# Oryza sativa Syntaxin-132 (SYP132)

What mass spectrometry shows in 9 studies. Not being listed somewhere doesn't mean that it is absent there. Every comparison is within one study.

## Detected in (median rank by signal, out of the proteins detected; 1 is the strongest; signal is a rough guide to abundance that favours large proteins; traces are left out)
  shoot — #560 of 4300 (1 study)
  shoot (Oryza sativa with Rhizoctonia solani) — #590 of 4300 (1 study)
  anther — #1100 of 2000 (1 study)
  leaf — #2000 of 6200 (5 studies, 700 to 3400)
  seed — #2200 of 6000 (1 study)
  seedling — #2500 of 4200 (1 study)

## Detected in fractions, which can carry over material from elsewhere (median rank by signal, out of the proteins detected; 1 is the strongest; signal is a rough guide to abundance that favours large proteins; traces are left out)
  shoot, extracellular vesicles — #44 of 3900 (1 study)
  shoot, extracellular vesicles (Oryza sativa with Rhizoctonia solani) — #46 of 3300 (1 study)
  etiolated seedling, plasma membrane — #120 of 1500 (1 study)
  leaf, plasma membrane — #150 of 2000 (1 study)
  leaf sheath, plasma membrane — #190 of 1900 (1 study)

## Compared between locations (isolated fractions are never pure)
  seed vs leaf, in Oryza sativa: 1.7x higher (n=3)